Metabolites identified in pooled tissues of Pithecellobium dulce (Manila tamarind)

Pithecellobium dulce, known as Manila tamarind or guamúchil, is a leguminous tree of the Fabaceae native to the Americas. Material from several of its tissues was profiled by liquid chromatography with tandem mass spectrometry, and compounds were named by matching their fragment spectra to reference libraries after redundant spectra were removed.

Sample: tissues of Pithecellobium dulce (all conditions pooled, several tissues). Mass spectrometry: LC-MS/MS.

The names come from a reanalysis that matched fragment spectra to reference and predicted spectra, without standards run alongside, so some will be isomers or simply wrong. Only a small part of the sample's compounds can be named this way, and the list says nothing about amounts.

2-Isopropylmalic acid; 5'-Methylthioadenosine; Choline; Dehydroascorbic acid; Feruloyl malate; Guanosine; Histidine; Jasmonic acid; Kynurenine; Malic acid; Mucic acid; N-Acetylphenylalanine; N-Acetyltryptophan; N-Formylkynurenine; N6-Threonylcarbamoyladenosine; Pantothenic acid.
Phe-Met; Phenylalanine; Phloretin; Phosphocholine; Proline; Riboflavin; Sinapic acid; Tryptophan.

The identified compounds are mostly primary metabolites, including amino acids, nucleosides, choline, phosphocholine, pantothenic acid, riboflavin and malic acid. Phenylpropanoid derivatives such as sinapic acid and feruloyl malate and the defence hormone jasmonic acid also appear. Because tissues were pooled, none of these compounds can be assigned to a particular organ.